# Nonmuscle myosin II heavy chain A (myh9.L) in Xenopus laevis [O93522]

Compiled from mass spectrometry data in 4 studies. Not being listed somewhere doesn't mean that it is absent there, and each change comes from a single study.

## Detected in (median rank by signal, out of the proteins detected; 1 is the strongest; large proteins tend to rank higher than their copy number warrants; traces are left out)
- animal cap blastomeres — no. 290 of 740 (1 study)
- D11 blastomere — no. 270 of 430 (1 study)

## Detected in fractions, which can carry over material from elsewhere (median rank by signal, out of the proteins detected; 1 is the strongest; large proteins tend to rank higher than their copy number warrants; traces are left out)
- egg extract, sucrose gradient fraction — no. 160 of 2000 (1 study)
- egg extract, chromatin — no. 130 of 460 (1 study)
- D11 blastomere, aspirated subcellular portion — no. 310 of 1200 (1 study)